Uncharacterized protein (PF3D7_1358200), Plasmodium falciparum

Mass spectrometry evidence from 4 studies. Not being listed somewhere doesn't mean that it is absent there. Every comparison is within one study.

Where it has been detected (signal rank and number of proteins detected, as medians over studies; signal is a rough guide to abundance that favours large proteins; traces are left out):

- gametocytes — no. 1200 of 4300 (1 study)
- cultured cells (Plasmodium falciparum with Homo sapiens) — no. 1300 of 2500 (1 study)
- cultured cells — no. 2100 of 3800 (2 studies, 1700 to 2500)
- asexual blood stage (Plasmodium falciparum with Homo sapiens) — no. 3000 of 5900 (1 study)